# Casein kinase I homolog 3 (YCK3) in Saccharomyces cerevisiae

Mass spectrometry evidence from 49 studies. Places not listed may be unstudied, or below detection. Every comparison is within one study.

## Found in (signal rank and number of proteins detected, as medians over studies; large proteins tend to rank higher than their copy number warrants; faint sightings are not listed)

cultured cells: rank 1900 of 3800 (37 studies, middle half 1500 to 2100)

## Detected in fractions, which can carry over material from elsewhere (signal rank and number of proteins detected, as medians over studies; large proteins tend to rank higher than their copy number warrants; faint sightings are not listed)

cultured cells, vacuolar membrane: rank 120 of 2600 (1 study)
cultured cells, ER membranes, Elo3 immunoisolation: rank 240 of 2100 (1 study)
cultured cells, vacuoles: rank 260 of 2000 (2 studies, 210 to 300)
cultured cells, carbonate-washed membranes: rank 340 of 2900 (1 study)
cultured cells, 6,000 g pellet: rank 630 of 4000 (1 study)
cultured cells, crude membranes: rank 680 of 3500 (1 study)
cultured cells, ER membranes, Rtn1 immunoisolation: rank 480 of 1600 (1 study)
cultured cells, chromatin: rank 810 of 4000 (1 study)
cultured cells, 3,000 g pellet: rank 1000 of 3900 (1 study)
cultured cells, nucleus: rank 980 of 3400 (1 study)
cultured cells, 12,000 g pellet: rank 1000 of 3600 (1 study)

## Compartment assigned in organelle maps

vacuole: yeast cells

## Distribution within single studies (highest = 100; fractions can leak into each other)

fractions of cultured cells: ER membranes, Rtn1 immunoisolation 100, carbonate-washed membranes 77, crude membranes 42, whole 14
fractions of cultured cells: 6,000 g pellet 100, 3,000 g pellet 64, 1,000 g pellet 41, 12,000 g pellet 38, down to cytosol 1

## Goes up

two-compartment scale-down system with glucose gradients vs single well-mixed chemostat — glucose-limited chemostat cultures of Saccharomyces cerevisiae CEN.PK113-7D — 2.1-fold (n=18)

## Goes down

desiccated and rehydrated soluble fraction vs total lysate — clarified lysate of Saccharomyces cerevisiae BY4742 cells from log-phase culture — 2-fold (n=3)

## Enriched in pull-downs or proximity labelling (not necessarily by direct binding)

His-Hsc82 pull-down vs untagged strain pull-down — cobalt-affinity pull-downs from UV-irradiated Saccharomyces cerevisiae W303 cells — 3.5-fold (n=3)
Pwp2-GFP pull-down vs GFP alone, both with b2-DHFR clogger induced — GFP-Trap pull-downs from baker's yeast cells — quantified only in Pwp2 clogger (n=4)

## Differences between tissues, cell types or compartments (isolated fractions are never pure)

Elo3-isolated ER membranes vs whole cell lysate — Saccharomyces cerevisiae cells expressing Elo3 bait grown in SCD complete medium — 9.1-fold higher (n=3)
Rtn1-isolated ER membranes vs whole cell lysate — Saccharomyces cerevisiae cells expressing Rtn1 bait grown in SCD complete medium — 8.4-fold higher (n=3)

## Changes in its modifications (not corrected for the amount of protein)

S403 phosphorylation (P39962): starvation vs exponential growth — Saccharomyces cerevisiae BY4741 cells — 2.2-fold lower (n=2)
S404 phosphorylation (P39962): starvation vs exponential growth — Saccharomyces cerevisiae BY4741 cells — 2.4-fold lower (n=2)
S408 phosphorylation (P39962): starvation vs exponential growth — Saccharomyces cerevisiae BY4741 cells — 1.7-fold lower (n=2)
S431 phosphorylation (P39962): 8 days of starvation vs exponential growth, both untreated — Saccharomyces cerevisiae cells grown in SD medium — 2.5-fold higher (n=3)
S431 phosphorylation (P39962): starvation vs exponential growth — Saccharomyces cerevisiae BY4741 cells — 1.7-fold lower (n=2)
S446 phosphorylation (P39962): nitrogen starvation vs exponential growth, wild type — Saccharomyces cerevisiae wild-type cells grown in synthetic dextrose complete medium — 1.7-fold higher (n=6)
S48 phosphorylation (P39962): heat shock vs exponential growth, both untreated — Saccharomyces cerevisiae cells grown in SD medium — 5.6-fold lower (n=3)
S48 phosphorylation (P39962): starvation vs exponential growth — Saccharomyces cerevisiae BY4741 cells — quantified only in Exponential (n=2)
T379 and/or T380 phosphorylation (P39962): starvation vs exponential growth — Saccharomyces cerevisiae BY4741 cells — 5.6-fold higher (n=2)
T380 phosphorylation (P39962): rapamycin for 1 h vs untreated, in npr1 deletion cells — Saccharomyces cerevisiae cells grown in synthetic dextrose complete medium — 1.6-fold higher (n=3)